Arabidopsis thaliana PsbP domain-containing protein 5, chloroplastic (PPD5) [P82715]

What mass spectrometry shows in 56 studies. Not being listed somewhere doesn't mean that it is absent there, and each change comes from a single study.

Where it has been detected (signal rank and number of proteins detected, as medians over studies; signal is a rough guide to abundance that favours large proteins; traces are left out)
• rosette — #1100 of 3800 (3 studies, 580 to 1200)
• leaf — #860 of 2500 (15 studies, middle half 580 to 990)
• shoot — #1200 of 4400 (5 studies, 530 to 1800)
• seedling — #1200 of 4100 (18 studies, middle half 840 to 1500)
• seed — #1700 of 7800 (1 study)
• cell suspension culture — #1600 of 4800 (1 study)
• dry seed — #1300 of 2800 (1 study)
• whole plant — #1700 of 4600 (5 studies, 1200 to 2000)
• seedling (Arabidopsis thaliana with Actinacidiphila cocklensis) — #1500 of 2400 (1 study)
• root — #3400 of 5500 (2 studies, 2600 to 4200)

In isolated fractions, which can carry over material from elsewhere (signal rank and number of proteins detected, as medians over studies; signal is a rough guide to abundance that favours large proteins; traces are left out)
• shoot, thylakoids — #210 of 2600 (1 study)
• chloroplasts — #440 of 3700 (1 study)
• leaf, thylakoid membranes — #270 of 1100 (3 studies, 260 to 560)
• leaf, chloroplasts — #320 of 1400 (1 study)
• seed, polysomes — #1300 of 6400 (1 study)
• cell suspension culture, soluble fraction — #1400 of 6000 (1 study)
• seed, monosomes — #1900 of 6300 (1 study)

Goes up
• 72 h vs 48 h after imbibition, in seeds of Arabidopsis thaliana Col-0: 7.1-fold (n=3)
• 24 h white light vs 0 h (etiolated), in whole seedlings of Arabidopsis thaliana Col-0 grown 3 days in the dark: 2.2-fold (n=3)
• 48 h white light vs 0 h (etiolated), in whole seedlings of Arabidopsis thaliana Col-0 grown 3 days in the dark: 2.5-fold (n=3)
• 72 h white light vs 0 h (etiolated), in whole seedlings of Arabidopsis thaliana Col-0 grown 3 days in the dark: 2.5-fold (n=3)
• 96 h white light vs 0 h (etiolated), in whole seedlings of Arabidopsis thaliana Col-0 grown 3 days in the dark: 2.5-fold (n=3)
• light-grown vs dark-grown, in Arabidopsis thaliana cell suspension cultures: 1.9-fold (n=4)

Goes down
• imbibed (48 h) vs after-ripened seeds, monosomal fraction, in seeds of Arabidopsis thaliana accession Cvi-0: 2.7-fold (n=3)
• gun1-101 clpc1 double mutant (20 days) vs wild type (11 days), in seedlings of Arabidopsis thaliana Col-0: 1.7-fold (n=3)
• bpg2 mutant with heterozygous uS10c deletion vs wild type, in 3-day-old Arabidopsis thaliana seedlings: 1.7-fold (n=3)
• 150 mM NaCl for 2 days vs untreated, in Col-0, in seedlings of Arabidopsis thaliana Col-0: 2.8-fold (n=3)
• lincomycin vs untreated, in Col-0, in 6-day-old Arabidopsis thaliana Col-0 seedlings: quantified only in Col-0 control (n=3)
• lincomycin vs untreated, in gun1-102 mutant, in 6-day-old Arabidopsis thaliana gun1-102 mutant seedlings: quantified only in gun1 control (n=3)
• carbon starvation vs control with carbon, in atg5 knockout, in Arabidopsis thaliana plants: 1.7-fold (n=4)
• carbon starvation vs control with carbon, in atg7 knockout, in Arabidopsis thaliana plants: 1.9-fold (n=4)
• carbon starvation vs control with carbon, in atg8 nine-gene mutant, in Arabidopsis thaliana plants: 1.6-fold (n=4)